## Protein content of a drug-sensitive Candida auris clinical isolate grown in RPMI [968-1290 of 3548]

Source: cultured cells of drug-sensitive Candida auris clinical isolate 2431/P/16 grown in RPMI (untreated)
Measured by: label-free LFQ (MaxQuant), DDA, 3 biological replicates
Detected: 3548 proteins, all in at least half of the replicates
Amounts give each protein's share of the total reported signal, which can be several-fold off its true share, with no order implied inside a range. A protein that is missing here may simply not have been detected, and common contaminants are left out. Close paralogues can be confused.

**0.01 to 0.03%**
AIM41 Altered inheritance of mitochondria protein 41 [A0A2H1A5Q1]
B9J08_000092 Dynein heavy chain, cytoplasmic [A0A2H1A700]
B9J08_000108 Uncharacterized protein [A0A2H1A7T5]
B9J08_000242 Rhodanese domain-containing protein [A0A2H1A7E1]
B9J08_000261 Squalene monooxygenase [A0A2H1A7G3]
B9J08_000291 non-specific serine/threonine protein kinase [A0A2H1A7I7]
B9J08_000391 DUF1279 domain-containing protein [A0A2H1A8Q8]
B9J08_000393 Alpha N-terminal protein methyltransferase 1 [A0A2H1A365]
B9J08_000395 PEP-CTERM system TPR-repeat lipoprotein [A0A2H1A7T9]
B9J08_000411 Hydantoin racemase [A0A2H1A8S8]
B9J08_000457 Uncharacterized protein [A0A2H1A7X9]
B9J08_000485 V-SNARE coiled-coil homology domain-containing protein [A0A2H1A820]
B9J08_000496 5-formyltetrahydrofolate cyclo-ligase [A0A2H1A827]
B9J08_000530 Mitochondrial carrier protein [A0A2H1A3M1]
B9J08_000539 Trafficking protein particle complex subunit [A0A2H1A3M5]
B9J08_000553 Small ribosomal subunit protein uS11m [A0A2H1A573]
B9J08_000598 Ubiquitin carboxyl-terminal hydrolase [A0A2H1A5D9]
B9J08_000638 Small ribosomal subunit protein mS35 mitochondrial conserved domain-containing protein [A0A2H1A3U5]
B9J08_000687 ER transporter 6TM N-terminal domain-containing protein [A0A2H1A5L7]
B9J08_000695 Trehalase [A0A2H1A422]
B9J08_000696 Hexaprenyl pyrophosphate synthase, mitochondrial [A0A2H1A5N2]
B9J08_000698 Large ribosomal subunit protein uL6 alpha-beta domain-containing protein [A0A2H1A5D1]
B9J08_000715 Ribosomal protein/NADH dehydrogenase domain-containing protein [A0A2H1A5Q9]
B9J08_000728 Uncharacterized protein [A0A2H1A5R2]
B9J08_000735 Protein kinase domain-containing protein [A0A2H1A470]
B9J08_000743 YbgI/family dinuclear metal center protein [A0A2H1A6N7]
B9J08_000819 MIF4G domain-containing protein [A0A2H1A616]
B9J08_000837 Calcium-transporting ATPase [A0A2H1A643]
B9J08_000843 Maintenance of telomere capping protein 1 [A0A2H1A631]
B9J08_000860 YEATS domain-containing protein [A0A2H1A747]
B9J08_000871 Cysteine proteinase 1, mitochondrial [A0A2H1A679]
B9J08_000882 NADH dehydrogenase [ubiquinone] 1 alpha subcomplex subunit 1 [A0A2H1A678]
B9J08_000897 ANK_REP_REGION domain-containing protein [A0A2H1A6B3]
B9J08_000952 Uncharacterized protein [A0A2H1A6G3]
B9J08_000969 Potassium/sodium efflux P-type ATPase, fungal-type [A0A2H1A6G1]
B9J08_000997 Nucleotide-diphospho-sugar transferase [A0A2H1A6I4]
B9J08_001014 Mitochondrial import inner membrane translocase subunit TIM23 [A0A2H1A6L8]
B9J08_001045 DNA-directed RNA polymerase subunit beta [A0A2H1A6P1]
B9J08_001067 Enoyl reductase (ER) domain-containing protein [A0A2H1A0S8]
B9J08_001073 Aminomethyltransferase [A0A2H1A0T5]
B9J08_001087 PUM-HD domain-containing protein [A0A2H1A0V3]
B9J08_001102 Ras-related protein RSR1 [A0A2H1A0X7]
B9J08_001109 Mcl1_mid domain-containing protein [A0A2H1A028]
B9J08_001130 Sister chromatid cohesion protein PDS5 [A0A2H1A205]
B9J08_001161 Coproporphyrinogen oxidase [A0A2H1A235]
B9J08_001203 Uncharacterized protein [A0A2H1A190]
B9J08_001222 VWFA domain-containing protein [A0A2H1A296]
B9J08_001256 DNA-directed RNA polymerase subunit [A0A2H1A1D4]
B9J08_001274 Uncharacterized protein [A0A2H0ZZQ3]
B9J08_001286 AAA domain-containing protein [A0A2H1A1H2]
B9J08_001288 Chromatin structure-remodeling complex protein RSC7 [A0A2H0ZZK3]
B9J08_001306 Uncharacterized protein [A0A2H1A1J1]
B9J08_001324 Mannosyl-oligosaccharide glucosidase [A0A2H0ZZF7]
B9J08_001363 ATP-dependent RNA helicase DBP3 [A0A2H1A1U0]
B9J08_001412 SUN domain-containing protein [A0A2H1A1V6]
B9J08_001424 Rho-GAP domain-containing protein [A0A2H1A1Z8]
B9J08_001428 Mitochondrial dicarboxylate transporter [A0A2H1A2Y1]
B9J08_001442 Signal recognition particle 54 kDa protein [A0A2H1A1Y6]
B9J08_001446 Omp85 domain-containing protein [A0A2H0ZZ67]
B9J08_001453 Poly(A) polymerase [A0A2H1A200]
B9J08_001454 Oxysterol-binding protein [A0A2H1A228]
B9J08_001460 Ribosomal protein bL31m N-terminal domain-containing protein [A0A2H1A214]
B9J08_001489 Acid phosphatase [A0A2H1A363]
B9J08_001510 CAAX prenyl protease [A0A2H0ZZ05]
B9J08_001543 Diphthine methyl ester synthase [A0A2H0ZXS2]
B9J08_001557 Transcription elongation factor Spt6 [A0A2H0ZXU7]
B9J08_001593 Importin N-terminal domain-containing protein [A0A2H1A0N1]
B9J08_001604 Knr4/Smi1-like domain-containing protein [A0A2H0ZXY2]
B9J08_001631 Hsp90 chaperone protein kinase-targeting subunit [A0A2H0ZY08]
B9J08_001680 Uncharacterized protein [A0A2H0ZY46]
B9J08_001695 Trehalose-6-phosphate synthase [A0A2H0ZY58]
B9J08_001744 Manganese/iron superoxide dismutase C-terminal domain-containing protein [A0A2H0ZYC6]
B9J08_001761 Orotate phosphoribosyltransferase [A0A2H0ZYD4]
B9J08_001832 SPX domain-containing protein [A0A2H0ZQB1]
B9J08_001834 MFS domain-containing protein [A0A2H0ZRQ0]
B9J08_001841 Translation initiation factor eIF2B subunit gamma [A0A2H0ZYL2]
B9J08_001869 ADF-H domain-containing protein [A0A2H0ZQL9]
B9J08_001880 Ribosomal_S10 domain-containing protein [A0A2H0ZQC3]
B9J08_001913 Uncharacterized protein [A0A2H0ZYU5]
B9J08_001925 GDP-Man:Man(3)GlcNAc(2)-PP-Dol alpha-1,2-mannosyltransferase [A0A2H0ZYW5]
B9J08_001932 Uncharacterized protein [A0A2H0ZYW0]
B9J08_002004 Uncharacterized protein [A0A2H0ZPG5]
B9J08_002018 Thioredoxin [A0A2H0ZW76]
B9J08_002019 Letm1 RBD domain-containing protein [A0A2H0ZQW5]
B9J08_002041 Midasin [A0A2H0ZW74]
B9J08_002060 Carbon catabolite-derepressing protein kinase [A0A2H0ZWA0]
B9J08_002085 Histone chaperone [A0A2H0ZWC0]
B9J08_002126 guanosine-diphosphatase [A0A2H0ZWF7]
B9J08_002146 Multi drug resistance-associated protein [A0A2H0ZWI3]
B9J08_002182 Vacuolar protein sorting-associated protein 74 [A0A2H0ZXQ3]
B9J08_002188 Mannan endo-1,6-alpha-mannosidase [A0A2H0ZWQ5]
B9J08_002198 Chromatin structure-remodeling complex protein RSC58 [A0A2H0ZWR3]
B9J08_002214 SGL domain-containing protein [A0A2H0ZWR1]
B9J08_002222 Sm domain-containing protein [A0A2H0ZXV0]
B9J08_002280 Uncharacterized protein [A0A2H0ZV08]
B9J08_002361 Uncharacterized protein [A0A2H0ZVA8]
B9J08_002371 AP complex subunit beta [A0A2H0ZVC1]
B9J08_002421 SEC7 domain-containing protein [A0A2H0ZWC7]
B9J08_002479 PKS_ER domain-containing protein [A0A2H0ZVL5]
B9J08_002540 Opaque-phase-specific protein OP4 [A0A2H0ZXL2]
B9J08_002547 Mitochondrial inner membrane i-AAA protease supercomplex subunit MGR3 [A0A2H0ZVU9]
B9J08_002551 Uncharacterized protein [A0A2H0ZVW4]
B9J08_002553 DUF410-domain-containing protein [A0A2H0ZWU8]
B9J08_002575 Uncharacterized protein [A0A2H0ZW01]
B9J08_002604 Protein BFR2 [A0A2H0ZK44]
B9J08_002638 Deoxyhypusine synthase [A0A2H0ZK81]
B9J08_002680 Uncharacterized protein [A0A2H0ZKG3]
B9J08_002714 HTH La-type RNA-binding domain-containing protein [A0A2H0ZKF6]
B9J08_002742 Dihydroorotate dehydrogenase (quinone), mitochondrial [A0A2H0ZKN0]
B9J08_002755 Vps72/YL1 C-terminal domain-containing protein [A0A2H0ZKJ9]
B9J08_002761 Chitinase [A0A2H0ZKL3]
B9J08_002765 Uncharacterized protein [A0A2H0ZKL0]
B9J08_002766 Uncharacterized protein [A0A2H0ZLH5]
B9J08_002768 Activator of Hsp90 ATPase AHSA1-like N-terminal domain-containing protein [A0A2H0ZSL5]
B9J08_002769 S-(hydroxymethyl)glutathione dehydrogenase [A0A2H0ZSP4]
B9J08_002771 5-phosphoribosylglycinamide transformylase [A0A2H0ZKM4]
B9J08_002809 Ribosomal protein L19 [A0A2H0ZST9]
B9J08_002825 Uncharacterized protein [A0A2H0ZKS5]
B9J08_002830 Uncharacterized protein [A0A2H0ZSV4]
B9J08_002838 F-BAR domain-containing protein [A0A2H0ZLS6]
B9J08_002842 Eisosome protein 1 [A0A2H0ZKU9]
B9J08_002863 Glutamate decarboxylase [A0A2H0ZL24]
B9J08_002887 Uncharacterized protein [A0A2H0ZKZ5]
B9J08_002933 Uncharacterized protein [A0A2H0ZL44]
B9J08_002947 Uncharacterized protein [A0A2H0ZLA4]
B9J08_002965 Amino acid permease/ SLC12A domain-containing protein [A0A2H0ZL87]
B9J08_002968 MARVEL domain-containing protein [A0A2H0ZRT9]
B9J08_002988 Actin-related protein 4 [A0A2H0ZRV8]
B9J08_003084 O-phosphoserine phosphohydrolase [A0A2H0ZLK5]
B9J08_003100 Endoribonuclease YSH1 [A0A2H0ZLK1]
B9J08_003119 Phosphatidate cytidylyltransferase [A0A2H0ZLR3]
B9J08_003142 RanBD1 domain-containing protein [A0A2H0ZLN9]
B9J08_003169 MICOS complex subunit MIC19 [A0A2H0ZS73]
B9J08_003217 Aspartokinase [A0A2H0ZMR1]
B9J08_003223 Opaque-phase-specific protein OP4 [A0A2H0ZLY2]
B9J08_003224 3-hydroxy-3-methylglutaryl coenzyme A reductase [A0A2H0ZLV8]
B9J08_003228 alpha-1,2-Mannosidase [A0A2H0ZLX0]
B9J08_003244 t-SNARE coiled-coil homology domain-containing protein [A0A2H0ZSJ3]
B9J08_003271 Alpha-aminoadipate reductase [A0A2H0ZM26]
B9J08_003296 Glycylpeptide N-tetradecanoyltransferase [A0A2H0ZM43]
B9J08_003309 Orotidine 5-phosphate decarboxylase [A0A2H0ZN02]
B9J08_003330 Phenylalanyl-tRNA synthetase [A0A2H0ZSU2]
B9J08_003357 Pru domain-containing protein [A0A2H0ZM95]
B9J08_003402 Uncharacterized protein [A0A2H0ZT22]
B9J08_003426 HDAC_interact domain-containing protein [A0A2H0ZUH6]
B9J08_003453 calcium/calmodulin-dependent protein kinase [A0A2H0ZNF7]
B9J08_003463 Histidine biosynthesis trifunctional protein [A0A2H0ZMK5]
B9J08_003473 VPS10 domain-containing protein [A0A2H0ZMK6]
B9J08_003490 Signal peptidase complex catalytic subunit SEC11 [A0A2H0ZMP5]
B9J08_003531 Histidinol-phosphate transaminase [A0A2H0ZMS4]
B9J08_003539 PCI domain-containing protein [A0A2H0ZNN5]
B9J08_003552 FAD-binding FR-type domain-containing protein [A0A2H0ZNR2]
B9J08_003575 Uncharacterized protein [A0A2H0ZMW5]
B9J08_003580 mRNA transport regulator MTR2 [A0A2H0ZMV4]
B9J08_003599 Small GTP-binding protein [A0A2H0ZN21]
B9J08_003612 Acyl-CoA desaturase [A0A2H0ZMZ6]
B9J08_003620 WD_REPEATS_REGION domain-containing protein [A0A2H0ZMZ4]
B9J08_003625 Acyl carrier protein [A0A2H0ZN16]
B9J08_003649 ENTH domain-containing protein [A0A2H0ZTM2]
B9J08_003664 DNA polymerase V [A0A2H0ZP21]
B9J08_003749 RNase III domain-containing protein [A0A2H0ZNH2]
B9J08_003757 Uncharacterized protein [A0A2H0ZVB0]
B9J08_003773 Uncharacterized protein [A0A2H0ZND8]
B9J08_003783 Anthranilate phosphoribosyltransferase [A0A2H0ZNE8]
B9J08_003786 COX assembly mitochondrial protein [A0A2H0ZU98]
B9J08_003859 Dynein light chain [A0A2H0ZNP8]
B9J08_003866 Glutamine-dependent NAD(+) synthetase [A0A2H0ZPN9]
B9J08_003872 Bystin [A0A2H0ZVI9]
B9J08_003884 Phospholipid/glycerol acyltransferase domain-containing protein [A0A2H0ZNQ1]
B9J08_003916 3,4-dihydroxy-2-butanone 4-phosphate synthase [A0A2H0ZPX8]
B9J08_003927 Ribosome biogenesis protein BRX1 [A0A2H0ZQ35]
B9J08_003930 Large ribosomal subunit protein mL50 [A0A2H0ZNW2]
B9J08_003960 Uncharacterized protein [A0A2H0ZNZ7]
B9J08_003965 Spermidine synthase [A0A2H0ZP05]
B9J08_003975 Ribosomal_S7 domain-containing protein [A0A2H0ZP13]
B9J08_003979 Aminotran_1_2 domain-containing protein [A0A2H0ZNZ6]
B9J08_004004 Calcineurin-like phosphoesterase domain-containing protein [A0A2H0ZP83]
B9J08_004041 FoP_duplication domain-containing protein [A0A2H0ZVJ3]
B9J08_004045 Anthranilate synthase component 2 [A0A2H0ZP64]
B9J08_004078 CAP-Gly domain-containing protein [A0A2H0ZVT7]
B9J08_004116 Protein kinase domain-containing protein [A0A2H0ZJ17]
B9J08_004124 Glutamate 5-kinase [A0A2H0ZKA5]
B9J08_004131 Pribosyltran domain-containing protein [A0A2H0ZI63]
B9J08_004144 Signal peptidase subunit 3 [A0A2H0ZI31]
B9J08_004145 Cysteinyl-tRNA synthetase [A0A2H0ZI36]
B9J08_004148 Uncharacterized protein [A0A2H0ZJ48]
B9J08_004157 Uncharacterized protein [A0A2H0ZJ81]
B9J08_004159 Uncharacterized protein [A0A2H0ZI68]
B9J08_004185 37S ribosomal protein S25, mitochondrial [A0A2H0ZI78]
B9J08_004215 Methylenetetrahydrofolate dehydrogenase [NAD(+)] [A0A2H0ZIC5]
B9J08_004222 DNA-directed RNA polymerase subunit [A0A2H0ZJF3]
B9J08_004231 Ribosome-interacting GTPase 1 [A0A2H0ZJD1]
B9J08_004234 Chromatin structure-remodeling complex subunit SFH1 [A0A2H0ZIF2]
B9J08_004267 Protein phosphatase [A0A2H0ZJM1]
B9J08_004269 Large ribosomal subunit protein mL38 [A0A2H0ZJL6]
B9J08_004297 Methionyl-tRNA synthetase [A0A2H0ZJM0]
B9J08_004337 Uncharacterized protein [A0A2H0ZIN3]
B9J08_004359 Pyrimidine 5-nucleotidase [A0A2H0ZIR2]
B9J08_004372 Porphobilinogen synthase [A0A2H0ZIT5]
B9J08_004408 CTP_transf_like domain-containing protein [A0A2H0ZIV6]
B9J08_004437 Elongation of fatty acids protein [A0A2H0ZIZ2]
B9J08_004461 Prohibitin [A0A2H0ZKB4]
B9J08_004526 Peptidase_M14 domain-containing protein [A0A2H0ZGR0]
B9J08_004529 Importin subunit alpha [A0A2H0ZIU0]
B9J08_004608 Vacuolar protein 8 [A0A2H0ZG16]
B9J08_004636 5-3 exoribonuclease 1 [A0A2H0ZHN5]
B9J08_004642 CAP1-binding-protein [A0A2H0ZG61]
B9J08_004660 Uncharacterized protein [A0A2H0ZG98]
B9J08_004665 PDZ GRASP-type domain-containing protein [A0A2H0ZG67]
B9J08_004668 Uncharacterized protein [A0A2H0ZH92]
B9J08_004701 Chaperone DnaJ [A0A2H0ZGE2]
B9J08_004705 26S proteasome regulatory subunit RPN8 [A0A2H0ZGB0]
B9J08_004707 XPGN domain-containing protein [A0A2H0ZH94]
B9J08_004749 TPR_REGION domain-containing protein [A0A2H0ZHD4]
B9J08_004768 ARM repeat-containing protein [A0A2H0ZGI1]
B9J08_004773 Fibronectin type-III domain-containing protein [A0A2H0ZGL7]
B9J08_004788 DUF2433 domain-containing protein [A0A2H0ZGK2]
B9J08_004832 Thiamine-binding protein domain-containing protein [A0A2H0ZI95]
B9J08_004833 glycogenin glucosyltransferase [A0A2H0ZGS5]
B9J08_004843 JAB_MPN domain-containing protein [A0A2H0ZI51]
B9J08_004860 Uncharacterized protein [A0A2H0ZI08]
B9J08_004880 L-type lectin-like domain-containing protein [A0A2H0ZI28]
B9J08_004909 Aminotran_1_2 domain-containing protein [A0A2H0ZDX9]
B9J08_004928 ATP-dependent 6-phosphofructokinase [A0A2H0ZD57]
B9J08_004949 Ornithine decarboxylase [A0A2H0ZC89]
B9J08_004953 Pre-rRNA-processing protein TSR2 [A0A2H0ZC97]
B9J08_004957 Ca2+-dependent lipid-binding protein [A0A2H0ZE40]
B9J08_004991 Uncharacterized protein [A0A2H0ZCD8]
B9J08_005005 Ribosomal protein L15 [A0A2H0ZCE7]
B9J08_005012 Uncharacterized protein [A0A2H0ZDA3]
B9J08_005023 Mitochondrial import inner membrane translocase subunit TIM44 [A0A2H0ZDF2]
B9J08_005025 Major facilitator superfamily (MFS) profile domain-containing protein [A0A2H0ZCH4]
B9J08_005027 enoyl-[acyl-carrier-protein] reductase [A0A2H0ZE91]
B9J08_005045 Uncharacterized protein [A0A2H0ZCJ5]
B9J08_005053 Structural maintenance of chromosomes protein [A0A2H0ZDI5]
B9J08_005092 DUF3844 domain-containing protein [A0A2H0ZEF2]
B9J08_005100 Mitochondrial 18 kDa protein [A0A2H0ZCP8]
B9J08_005109 Uncharacterized protein [A0A2H0ZEG7]
B9J08_005149 Uncharacterized protein [A0A2H0ZEI8]
B9J08_005176 Uncharacterized protein [A0A2H0ZDU7]
B9J08_005213 Myosin-1 [A0A2H0ZD15]
B9J08_005221 V-type proton ATPase subunit a [A0A2H0ZD20]
B9J08_005246 PCI domain-containing protein [A0A2H0ZG09]
B9J08_005247 ATP phosphoribosyltransferase [A0A2H0ZE38]
B9J08_005279 Uncharacterized protein [A0A2H0ZE87]
B9J08_005362 S4 RNA-binding domain-containing protein [A0A2H0ZDG1]
B9J08_005377 Guanine nucleotide-exchange factor SEC12 [A0A2H0ZDH1]
B9J08_005437 SCP domain-containing protein [A0A2H0ZF98]
B9J08_005451 BSD domain-containing protein [A0A2H0ZDN9]
B9J08_005453 serine C-palmitoyltransferase [A0A2H0ZDP5]
B9J08_005456 eIF-2B GDP-GTP exchange factor subunit alpha [A0A2H0ZEZ2]
B9J08_005481 SAM_MT_RSMB_NOP domain-containing protein [A0A2H0ZDU9]
COQ5 2-methoxy-6-polyprenyl-1,4-benzoquinol methylase, mitochondrial [A0A2H0ZN10]
COQ7 5-demethoxyubiquinone hydroxylase, mitochondrial [A0A2H0ZWB4]
GET2 Golgi to ER traffic protein 2 [A0A2H0ZR36]
GET3 [A0A2H0ZV57]
LSM5 U6 snRNA-associated Sm-like protein LSm5 [A0A2H0ZDR9]
MEF2 Ribosome-releasing factor 2, mitochondrial [A0A2H0ZNK1]
MRI1 Methylthioribose-1-phosphate isomerase [A0A2H0ZRD1]
NAT10 RNA cytidine acetyltransferase [A0A2H0ZF31]
RBK1 Ribokinase [A0A2H0ZUN5]
TIF35 Eukaryotic translation initiation factor 3 subunit G [A0A2H0ZMB7]

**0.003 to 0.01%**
B9J08_000052 Uncharacterized protein [A0A2H1A6V8]
B9J08_000067 Uncharacterized protein [A0A2H1A2F8]
B9J08_000192 DNA-directed RNA polymerase subunit beta [A0A2H1A814]
B9J08_000552 Protein kinase domain-containing protein [A0A2H1A4X2]
B9J08_000640 Aldo_ket_red domain-containing protein [A0A2H1A6D7]
B9J08_000646 Bis(5-adenosyl)-triphosphatase [A0A2H1A5H3]
B9J08_000798 Mid2 domain-containing protein [A0A2H1A609]
B9J08_000895 Ribulose-phosphate 3-epimerase [A0A2H1A680]
B9J08_000945 Septin-type G domain-containing protein [A0A2H1A4T7]
B9J08_001179 WW domain-containing protein [A0A2H1A154]
B9J08_001354 TATA-box-binding protein 1 [A0A2H1A1Q9]
B9J08_001388 Prephenate dehydrogenase [A0A2H0ZZA2]
B9J08_001401 Protein HGH1 homolog [A0A2H1A1U7]
B9J08_001447 Homoserine kinase [A0A2H0ZZ61]
B9J08_001487 Major facilitator superfamily (MFS) profile domain-containing protein [A0A2H1A231]
B9J08_001565 Glutaredoxin domain-containing protein [A0A2H0ZXT4]
B9J08_001622 NAD-dependent epimerase/dehydratase domain-containing protein [A0A2H0ZYV3]
B9J08_001639 Uncharacterized protein [A0A2H1A0H7]
B9J08_001708 Ribosomal protein [A0A2H0ZY91]
B9J08_001771 Uncharacterized protein [A0A2H0ZQ54]
B9J08_001772 Ribose-phosphate diphosphokinase [A0A2H0ZYH6]
B9J08_001872 CID domain-containing protein [A0A2H0ZYQ5]
B9J08_001938 AB hydrolase-1 domain-containing protein [A0A2H1A033]
B9J08_001958 Peptidase A1 domain-containing protein [A0A2H0ZW02]
B9J08_002071 Altered inheritance of mitochondria protein 19 [A0A2H0ZX90]
B9J08_002088 Small GTP-binding protein [A0A2H0ZWD1]
B9J08_002093 Ubiquitin carboxyl-terminal hydrolase [A0A2H0ZWE4]
B9J08_002155 Glucosidase 2 subunit beta [A0A2H1A0I8]
B9J08_002440 Prefoldin subunit 6 [A0A2H0ZVK5]
B9J08_002443 Amino acid permease/ SLC12A domain-containing protein [A0A2H0ZXD6]
B9J08_002497 Cyclin-dependent kinase 1 [A0A2H0ZYL3]
B9J08_002784 Proteasome assembly chaperone 2 [A0A2H0ZKN1]
B9J08_002788 cAMP-dependent protein kinase type 2 [A0A2H0ZKP0]
B9J08_002817 Uncharacterized protein [A0A2H0ZLM9]
B9J08_002834 HTH APSES-type domain-containing protein [A0A2H0ZKU0]
B9J08_002997 L-ascorbate oxidase [A0A2H0ZLC7]
B9J08_003105 Threonine dehydratase [A0A2H0ZLJ9]
B9J08_003225 cystathionine gamma-synthase [A0A2H0ZM10]
B9J08_003419 Uncharacterized protein [A0A2H0ZT09]
B9J08_003569 Acetyltransferase [A0A2H0ZTC4]
B9J08_003605 Ribosomal protein L11 [A0A2H0ZTF1]
B9J08_003618 Acid phosphatase [A0A2H0ZMZ5]
B9J08_003656 Uncharacterized protein [A0A2H0ZN33]
B9J08_003658 5'-AMP-activated protein kinase subunit gamma [A0A2H0ZN32]
B9J08_003743 Autophagy-related protein 27 [A0A2H0ZP82]
B9J08_003782 Cnn_1N domain-containing protein [A0A2H0ZNF6]
B9J08_003825 Uncharacterized protein [A0A2H0ZPH7]
B9J08_003903 Uncharacterized protein [A0A2H0ZUS6]
B9J08_004223 Uncharacterized protein [A0A2H0ZID3]
B9J08_004232 TOG domain-containing protein [A0A2H0ZJG9]
B9J08_004322 ATP-dependent RNA helicase HAS1 [A0A2H0ZIN5]
B9J08_004559 Uncharacterized protein [A0A2H0ZIS0]
B9J08_004747 Histone deacetylase [A0A2H0ZGF5]
B9J08_004849 Mitochondrial escape protein 2 [A0A2H0ZHV8]
B9J08_004886 FAD-binding FR-type domain-containing protein [A0A2H0ZGV4]
B9J08_004931 AMP-dependent synthetase/ligase domain-containing protein [A0A2H0ZC79]
B9J08_005183 Glyoxylate reductase [A0A2H0ZCY4]
B9J08_005446 AMP_N domain-containing protein [A0A2H0ZDP7]
COQ2 4-hydroxybenzoate polyprenyltransferase, mitochondrial [A0A2H0ZI09]
FEN1 Flap endonuclease 1 [A0A2H0ZVY0]
SHE3 SWI5-dependent HO expression protein 3 [A0A2H0ZYM6]